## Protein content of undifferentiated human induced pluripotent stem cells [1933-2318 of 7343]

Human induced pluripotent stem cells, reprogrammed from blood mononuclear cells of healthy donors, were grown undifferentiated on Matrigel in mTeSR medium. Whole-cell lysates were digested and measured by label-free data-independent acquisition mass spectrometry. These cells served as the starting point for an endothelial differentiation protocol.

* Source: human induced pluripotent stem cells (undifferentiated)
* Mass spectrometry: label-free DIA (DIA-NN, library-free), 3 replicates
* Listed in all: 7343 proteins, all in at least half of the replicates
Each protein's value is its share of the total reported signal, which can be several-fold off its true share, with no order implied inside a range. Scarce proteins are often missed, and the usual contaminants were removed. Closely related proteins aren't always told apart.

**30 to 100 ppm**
gene	protein_name
ABHD10	Palmitoyl-protein thioesterase ABHD10, mitochondrial
ACAD9	Complex I assembly factor ACAD9, mitochondrial
ACADVL	Very long-chain specific acyl-CoA dehydrogenase, mitochondrial
ACBD3	Golgi resident protein GCP60
ACO1	Cytoplasmic aconitate hydratase
ACP2	Lysosomal acid phosphatase
ADGRL2	Adhesion G protein-coupled receptor L2
ADPGK	ADP-dependent glucokinase
AGO2	Protein argonaute-2
AHNAK2	Protein AHNAK2
AK1	Adenylate kinase isoenzyme 1
AKAP8L	A-kinase anchor protein 8-like
AKR7A2	Aflatoxin B1 aldehyde reductase member 2
ALCAM	CD166 antigen
ALDH16A1	Aldehyde dehydrogenase family 16 member A1
ALMS1	Centrosome-associated protein ALMS1
ANAPC4	Anaphase-promoting complex subunit 4
ANAPC7	Anaphase-promoting complex subunit 7
APOBEC3C	DNA dC->dU-editing enzyme APOBEC-3C
ARFGEF2/ARFGEF1	Brefeldin A-inhibited guanine nucleotide-exchange protein 2
ARHGAP1	Rho GTPase-activating protein 1
ARHGDIA	Rho GDP-dissociation inhibitor 1
ARID1B	AT-rich interactive domain-containing protein 1B
ARID2	AT-rich interactive domain-containing protein 2
ARID3B	AT-rich interactive domain-containing protein 3B
ARL8A/ARL8B	ADP-ribosylation factor-like protein 8A
ARPC1B	Actin-related protein 2/3 complex subunit 1B
ATP6AP1	V-type proton ATPase subunit S1
ATP6AP2	Renin receptor
ATP6V0A2	V-type proton ATPase 116 kDa subunit a 2
ATP6V1C1	V-type proton ATPase subunit C 1
ATPAF1	ATP synthase mitochondrial F1 complex assembly factor 1
AURKA	Aurora kinase A
AZGP1	Zinc-alpha-2-glycoprotein
BAG6	Large proline-rich protein BAG6
BAZ2A	Bromodomain adjacent to zinc finger domain protein 2A
BCKDHB	2-oxoisovalerate dehydrogenase subunit beta, mitochondrial
BDH2	Dehydrogenase/reductase SDR family member 6
BLVRA	Biliverdin reductase A
BLVRB	Flavin reductase (NADPH)
C11orf54	Ester hydrolase C11orf54
CAB39	Calcium-binding protein 39
CCDC134	Coiled-coil domain-containing protein 134
CD2AP	CD2-associated protein
CD63	CD63 antigen
CDC16	Cell division cycle protein 16 homolog
CDCA2	Cell division cycle-associated protein 2
CDK9	Cyclin-dependent kinase 9
CECR2	Chromatin remodeling regulator CECR2
CERS2	Ceramide synthase 2
CFAP20	Cilia- and flagella-associated protein 20
CGN	Cingulin
CHD1	Chromodomain-helicase-DNA-binding protein 1
CHMP4B	Charged multivesicular body protein 4b
CLASP1	CLIP-associating protein 1
CLPTM1L	Lipid scramblase CLPTM1L
CLPX	ATP-dependent clpX-like chaperone, mitochondrial
CMAS	N-acylneuraminate cytidylyltransferase
CMPK1	UMP-CMP kinase
CMSS1	Protein CMSS1
CNN1	Calponin-1
COPS5	COP9 signalosome complex subunit 5
CPT2	Carnitine O-palmitoyltransferase 2, mitochondrial
CROCC	Rootletin
CRTAP	Cartilage-associated protein
CSK	Tyrosine-protein kinase CSK
CSRP2	Cysteine and glycine-rich protein 2
CSTF2T	Cleavage stimulation factor subunit 2 tau variant
CTSB	Cathepsin B
CUL1	Cullin-1
CUL3	Cullin-3
CWC15	Spliceosome-associated protein CWC15 homolog
CWC27	Spliceosome-associated protein CWC27 homolog
CYB5B	Cytochrome b5 type B
CYTH3/CYTH1/CYTH2	Cytohesin-3
DAXX	Death domain-associated protein 6
DDB2	DNA damage-binding protein 2
DHFR	Dihydrofolate reductase
DHX33	ATP-dependent RNA helicase DHX33
DLGAP5	Disks large-associated protein 5
DNAAF5	Dynein axonemal assembly factor 5
DNAJA3	DnaJ homolog subfamily A member 3, mitochondrial
DNAJC13	DnaJ homolog subfamily C member 13
DNAJC16	DnaJ homolog subfamily C member 16
DNAJC3	DnaJ homolog subfamily C member 3
DNAJC7	DnaJ homolog subfamily C member 7
DNTTIP2	Deoxynucleotidyltransferase terminal-interacting protein 2
DPP3	Dipeptidyl peptidase 3
DYNLRB1	Dynein light chain roadblock-type 1
ECHDC1	Ethylmalonyl-CoA decarboxylase
EIF2A	Eukaryotic translation initiation factor 2A
EIF3K	Eukaryotic translation initiation factor 3 subunit K
EIF4B	Eukaryotic translation initiation factor 4B
ELAVL2	ELAV-like protein 2
EMC7	Endoplasmic reticulum membrane protein complex subunit 7
EML4	Echinoderm microtubule-associated protein-like 4
ENAH	Protein enabled homolog
EP400	E1A-binding protein p400
EPPK1	Epiplakin
ERCC3	General transcription and DNA repair factor IIH helicase/translocase subunit XPB
ESYT2	Extended synaptotagmin-2
ETHE1	Persulfide dioxygenase ETHE1, mitochondrial
EXOC2	Exocyst complex component 2
EXOSC1	Exosome complex component CSL4
FAHD2B/FAHD2A	Oxaloacetate tautomerase FAHD2B, mitochondrial
FAM98A	Protein FAM98A
FANCD2	Fanconi anemia group D2 protein
FANCI	Fanconi anemia group I protein
FAR1	Fatty acyl-CoA reductase 1
FASTKD2	FAST kinase domain-containing protein 2, mitochondrial
FDXR	NADPH:adrenodoxin oxidoreductase, mitochondrial
FKBP5	Peptidyl-prolyl cis-trans isomerase FKBP5
FLII	Protein flightless-1 homolog
FOXRED1	FAD-dependent oxidoreductase domain-containing protein 1
GATAD2A	Transcriptional repressor p66-alpha
GBA1	Lysosomal acid glucosylceramidase
GBF1	Golgi-specific brefeldin A-resistance guanine nucleotide exchange factor 1
GCSH	Glycine cleavage system H protein, mitochondrial
GFPT2	Glutamine--fructose-6-phosphate aminotransferase [isomerizing] 2
GFUS	GDP-L-fucose synthase
GGCX	Vitamin K-dependent gamma-carboxylase
GLOD4	Glyoxalase domain-containing protein 4
GLS	Glutaminase kidney isoform, mitochondrial
GNA11	Guanine nucleotide-binding protein subunit alpha-11
GNAI1	Guanine nucleotide-binding protein G(i) subunit alpha-1
GNAO1	Guanine nucleotide-binding protein G(o) subunit alpha
GNAS	Guanine nucleotide-binding protein G(s) subunit alpha isoforms short
GNPAT	Dihydroxyacetone phosphate acyltransferase
GOLT1B	Vesicle transport protein GOT1B
GPN1	GPN-loop GTPase 1
GPX4	Phospholipid hydroperoxide glutathione peroxidase GPX4
GPX7	Glutathione peroxidase 7
GRB2	Growth factor receptor-bound protein 2
GSPT1/GSPT2	Eukaryotic peptide chain release factor GTP-binding subunit ERF3A
GTF2E1	General transcription factor IIE subunit 1
GTF3C3	General transcription factor 3C polypeptide 3
GYG1	Glycogenin-1
GYS1	Glycogen [starch] synthase, muscle
HACL1	2-hydroxyacyl-CoA lyase 1
HARS1	Histidine--tRNA ligase, cytoplasmic
HARS2	Histidine--tRNA ligase, mitochondrial
HDHD2	Haloacid dehalogenase-like hydrolase domain-containing protein 2
HEATR3	HEAT repeat-containing protein 3
HLA-C	HLA class I histocompatibility antigen, C alpha chain
HMGB2	High mobility group protein B2
HMOX1	Heme oxygenase 1
HPDL	4-hydroxyphenylpyruvate dioxygenase-like protein
HPF1	Histone PARylation factor 1
HSPA13	Heat shock 70 kDa protein 13
IFITM3	Interferon-induced transmembrane protein 3
INTS13	Integrator complex subunit 13
INTS3	Integrator complex subunit 3
IST1	IST1 homolog
ITGAV	Integrin alpha-V
ITGB5	Integrin beta-5
ITGB6	Integrin beta-6
ITM2C	Integral membrane protein 2C
KDELR1	ER lumen protein-retaining receptor 1
KDM2A	Lysine-specific demethylase 2A
KIF11	Kinesin-like protein KIF11
KIF1A	Kinesin-like protein KIF1A
KIF1B/KIF1A	Kinesin-like protein KIF1B
KIF20A	Kinesin-like protein KIF20A
KIF2C	Kinesin-like protein KIF2C
KIF5B	Kinesin-1 heavy chain
KNOP1	Lysine-rich nucleolar protein 1
KYAT3	Kynurenine--oxoglutarate transaminase 3
LAMB2	Laminin subunit beta-2
LARS2	Leucine--tRNA ligase, mitochondrial
LASP1	LIM and SH3 domain protein 1
LEMD2	LEM domain-containing protein 2
LEO1	RNA polymerase-associated protein LEO1
LIN28B	Protein lin-28 homolog B
LPCAT3	Lysophospholipid acyltransferase 5
LRBA	Lipopolysaccharide-responsive and beige-like anchor protein
LRWD1	Leucine-rich repeat and WD repeat-containing protein 1
LSG1	Large subunit GTPase 1 homolog
LUC7L	Putative RNA-binding protein Luc7-like 1
LUC7L2	Putative RNA-binding protein Luc7-like 2
LYPLA2	Acyl-protein thioesterase 2
MAGT1	Dolichyl-diphosphooligosaccharide--protein glycosyltransferase subunit MAGT1
MAIP1	m-AAA protease-interacting protein 1, mitochondrial
MAP2K6	Dual specificity mitogen-activated protein kinase kinase 6
MAP4	Microtubule-associated protein 4
MAP4K4	Mitogen-activated protein kinase kinase kinase kinase 4
MAU2	MAU2 chromatid cohesion factor homolog
MCTS1	Malignant T-cell-amplified sequence 1
MCU	Calcium uniporter protein, mitochondrial
MED1	Mediator of RNA polymerase II transcription subunit 1
METAP2	Methionine aminopeptidase 2
MFN1	Mitofusin-1
MIEF2	Mitochondrial dynamics protein MID49
MMP14	Matrix metalloproteinase-14
MOB4	MOB-like protein phocein
MORC2	ATPase MORC2
MOV10	Helicase MOV-10
MPHOSPH8	M-phase phosphoprotein 8
MRPL13	Large ribosomal subunit protein uL13m
MRPL16	Large ribosomal subunit protein uL16m
MRPL2	Large ribosomal subunit protein uL2m
MRPL3	Large ribosomal subunit protein uL3m
MRPL47	Large ribosomal subunit protein uL29m
MRPL9	Large ribosomal subunit protein bL9m
MRPS24	Small ribosomal subunit protein uS3m
MRPS31	Small ribosomal subunit protein mS31
MRPS6	Small ribosomal subunit protein bS6m
MT-ND1	NADH-ubiquinone oxidoreductase chain 1
MT-ND2	NADH-ubiquinone oxidoreductase chain 2
MTDH	Protein LYRIC
MTG1	Mitochondrial ribosome-associated GTPase 1
MTX1	Metaxin-1
MTX2	Metaxin-2
MYL6	Myosin light polypeptide 6
NAA15	N-alpha-acetyltransferase 15, NatA auxiliary subunit
NAA50	N-alpha-acetyltransferase 50
NACC1	Nucleus accumbens-associated protein 1
NAE1	NEDD8-activating enzyme E1 regulatory subunit
NCAPG	Condensin complex subunit 3
NDC1	Nucleoporin NDC1
NDRG3	Protein NDRG3
NDUFA10	NADH dehydrogenase [ubiquinone] 1 alpha subcomplex subunit 10, mitochondrial
NDUFA5	NADH dehydrogenase [ubiquinone] 1 alpha subcomplex subunit 5
NDUFA6	NADH dehydrogenase [ubiquinone] 1 alpha subcomplex subunit 6
NECTIN2	Nectin-2
NEFL/NEFM/VIM/…	Neurofilament light polypeptide
NELFB	Negative elongation factor B
NELFE	Negative elongation factor E
NLRP1	NACHT, LRR and PYD domains-containing protein 1
NOP53	Ribosome biogenesis protein NOP53
NPLOC4	Nuclear protein localization protein 4 homolog
NPTN	Neuroplastin
NSFL1C	NSFL1 cofactor p47
NT5DC1	5'-nucleotidase domain-containing protein 1
NTMT1	N-terminal Xaa-Pro-Lys N-methyltransferase 1
NUSAP1	Nucleolar and spindle-associated protein 1
OGT	UDP-N-acetylglucosamine--peptide N-acetylglucosaminyltransferase 110 kDa subunit
ORC4	Origin recognition complex subunit 4
ORC5	Origin recognition complex subunit 5
OSBP	Oxysterol-binding protein 1
PAK2	Serine/threonine-protein kinase PAK 2
PARG	Poly(ADP-ribose) glycohydrolase
PATZ1	POZ-, AT hook-, and zinc finger-containing protein 1
PAXBP1	PAX3- and PAX7-binding protein 1
PCCA	Propionyl-CoA carboxylase alpha chain, mitochondrial
PCID2	PCI domain-containing protein 2
PDAP1	28 kDa heat- and acid-stable phosphoprotein
PDK1	[Pyruvate dehydrogenase (acetyl-transferring)] kinase isozyme 1, mitochondrial
PDLIM5	PDZ and LIM domain protein 5
PDLIM7	PDZ and LIM domain protein 7
PDPR	Pyruvate dehydrogenase phosphatase regulatory subunit, mitochondrial
PDXK	Pyridoxal kinase
PGAM5	Serine/threonine-protein phosphatase PGAM5, mitochondrial
PHF3	PHD finger protein 3
PIN1	Peptidyl-prolyl cis-trans isomerase NIMA-interacting 1
PIPSL/PSMD4	Putative PIP5K1A and PSMD4-like protein
PLBD1	Phospholipase B-like 1
PMM2	Phosphomannomutase 2
PNKP	Bifunctional polynucleotide phosphatase/kinase
POGLUT1	Protein O-glucosyltransferase 1
POLD2	DNA polymerase delta subunit 2
POLR2E	DNA-directed RNA polymerases I, II, and III subunit RPABC1
PPHLN1	Periphilin-1
PPP1R12A	Protein phosphatase 1 regulatory subunit 12A
PPP1R8	Nuclear inhibitor of protein phosphatase 1
PPP5C	Serine/threonine-protein phosphatase 5
PPP6R3	Serine/threonine-protein phosphatase 6 regulatory subunit 3
PRKACA/PRKACB	cAMP-dependent protein kinase catalytic subunit alpha
PRKAR1A	cAMP-dependent protein kinase type I-alpha regulatory subunit
PRKAR2A	cAMP-dependent protein kinase type II-alpha regulatory subunit
PRRC1	Protein PRRC1
PSAP	Prosaposin
PSMD4	26S proteasome non-ATPase regulatory subunit 4
PSMD9	26S proteasome non-ATPase regulatory subunit 9
PSME1	Proteasome activator complex subunit 1
PSME2	Proteasome activator complex subunit 2
PTGR2	Prostaglandin reductase 2
PTPRF	Receptor-type tyrosine-protein phosphatase F
PUM1	Pumilio homolog 1
QSOX2	Sulfhydryl oxidase 2
QTRT1	Queuine tRNA-ribosyltransferase catalytic subunit 1
RAB23	Ras-related protein Rab-23
RAB39B	Ras-related protein Rab-39B
RAB3GAP2	Rab3 GTPase-activating protein non-catalytic subunit
RABL6	Rab-like protein 6
RANBP17/XPO7	Ran-binding protein 17
RAP1A	Ras-related protein Rap-1A
RBM22	Pre-mRNA-splicing factor RBM22
RBM26	RNA-binding protein 26
RBM27	RNA-binding protein 27
RBM34	RNA-binding protein 34
RCE1	CAAX prenyl protease 2
RECQL	ATP-dependent DNA helicase Q1
RFC3	Replication factor C subunit 3
RGPD3	RanBP2-like and GRIP domain-containing protein 3
RIC8A	Chaperone Ric-8A
RING1/RNF2	E3 ubiquitin-protein ligase RING1
RNPEP	Aminopeptidase B
RPA3	Replication protein A 14 kDa subunit
RPL34	Large ribosomal subunit protein eL34
RPP38	Ribonuclease P protein subunit p38
RPRD1B	Regulation of nuclear pre-mRNA domain-containing protein 1B
RRP7A	Ribosomal RNA-processing protein 7 homolog A
RSL24D1	Probable ribosome biogenesis protein RLP24
RTN3	Reticulon-3
SAP30	Histone deacetylase complex subunit SAP30
SCAMP1	Secretory carrier-associated membrane protein 1
SCP2	Sterol carrier protein 2
SEC24A	Protein transport protein Sec24A
SEC24C	Protein transport protein Sec24C
SELENOH	Selenoprotein H
SEPTIN10	Septin-10
SERPINB1	Leukocyte elastase inhibitor
SH3GL1	Endophilin-A2
SKIC8	Superkiller complex protein 8
SLC39A14	Metal cation symporter ZIP14
SMARCAD1	SWI/SNF-related matrix-associated actin-dependent regulator of chromatin subfamily A containing DEAD/H box 1
SMARCD2	SWI/SNF-related matrix-associated actin-dependent regulator of chromatin subfamily D member 2
SMC2	Structural maintenance of chromosomes protein 2
SMC4	Structural maintenance of chromosomes protein 4
SMC6	Structural maintenance of chromosomes protein 6
SMNDC1	Survival of motor neuron-related-splicing factor 30
SNAP23	Synaptosomal-associated protein 23
SNAP91/PICALM	Clathrin coat assembly protein AP180
SNRNP27	U4/U6.U5 small nuclear ribonucleoprotein 27 kDa protein
SNX27	Sorting nexin-27
SORT1	Sortilin
SPARC	SPARC
SPTLC2	Serine palmitoyltransferase 2
SRBD1	S1 RNA-binding domain-containing protein 1
STRN3	Striatin-3
STUB1	E3 ubiquitin-protein ligase CHIP
SUCLG1	Succinate--CoA ligase [ADP/GDP-forming] subunit alpha, mitochondrial
SUCLG2	Succinate--CoA ligase [GDP-forming] subunit beta, mitochondrial
SUPV3L1	ATP-dependent RNA helicase SUPV3L1, mitochondrial
SURF1	Surfeit locus protein 1
TBC1D15	TBC1 domain family member 15
TBCD	Tubulin-specific chaperone D
TBL2	Transducin beta-like protein 2
TBPL1	TATA box-binding protein-like 1
TFIP11	Tuftelin-interacting protein 11
THOP1	Thimet oligopeptidase
THUMPD1	THUMP domain-containing protein 1
TIMM13	Mitochondrial import inner membrane translocase subunit Tim13
TK1	Thymidine kinase, cytosolic
TMED5	Transmembrane emp24 domain-containing protein 5
TMEM109	Voltage-gated monoatomic cation channel TMEM109
TMEM126A	Transmembrane protein 126A
TMEM256	Transmembrane protein 256
TMX3	Protein disulfide-isomerase TMX3
TOLLIP	Toll-interacting protein
TOMM34	Mitochondrial import receptor subunit TOM34
TPT1	Translationally-controlled tumor protein
TPX2	Targeting protein for Xklp2
TRAM1	Translocating chain-associated membrane protein 1
TRAPPC1	Trafficking protein particle complex subunit 1
TRMT1L	tRNA (guanine(27)-N(2))-dimethyltransferase
TRNT1	CCA tRNA nucleotidyltransferase 1, mitochondrial
TSPAN6	Tetraspanin-6
TUBG1	Tubulin gamma-1 chain
UBAP2L	Ubiquitin-associated protein 2-like
UBE2O	(E3-independent) E2 ubiquitin-conjugating enzyme
UBE2R2	Ubiquitin-conjugating enzyme E2 R2
UBFD1	Ubiquitin domain-containing protein UBFD1
UBQLN1	Ubiquilin-1
UNC45A	Protein unc-45 homolog A
UPF3B	Regulator of nonsense transcripts 3B
UQCRFS1	Cytochrome b-c1 complex subunit Rieske, mitochondrial
URB1	Nucleolar pre-ribosomal-associated protein 1
USP28	Ubiquitin carboxyl-terminal hydrolase 28
USP48	Ubiquitin carboxyl-terminal hydrolase 48
VAC14	Protein VAC14 homolog
VAPB	Vesicle-associated membrane protein-associated protein B/C
VPS29	Vacuolar protein sorting-associated protein 29
WAPL	Wings apart-like protein homolog
WASHC5	WASH complex subunit 5
WDFY1	WD repeat and FYVE domain-containing protein 1
XPC	DNA repair protein complementing XP-C cells
XPNPEP1	Xaa-Pro aminopeptidase 1
YBX3	Y-box-binding protein 3
YLPM1	YLP motif-containing protein 1
YWHAB	14-3-3 protein beta/alpha
YY1/ZFP42	Transcriptional repressor protein YY1
ZC3H14	Zinc finger CCCH domain-containing protein 14
ZFC3H1	Zinc finger C3H1 domain-containing protein
ZIC2	Zinc finger protein ZIC 2
ZYX	Zyxin